== RHTO_01200 Stomatin family protein in Rhodotorula toruloides ==

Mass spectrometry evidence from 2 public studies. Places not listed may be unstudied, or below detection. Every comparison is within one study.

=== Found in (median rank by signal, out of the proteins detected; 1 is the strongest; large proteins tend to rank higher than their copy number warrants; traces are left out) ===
cultured cells; rank 940 of 3000 (2 studies, 880 to 1000)

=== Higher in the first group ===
Rhodotorula toruloides cells grown on xylose in batch bioreactors | 120 h stationary phase vs 48 h exponential phase | 2.9x (n=3)
Rhodotorula toruloides cells grown on xylose in batch bioreactors | 168 h late stationary phase vs 48 h exponential phase | 3.8x (n=3)

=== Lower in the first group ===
Rhodotorula toruloides cells grown on xylose in batch bioreactors | adapted strain with 20 mmol/L H2O2 (171 h) vs parental strain without H2O2 (168 h), both in late stationary phase | 1.8x (n=3)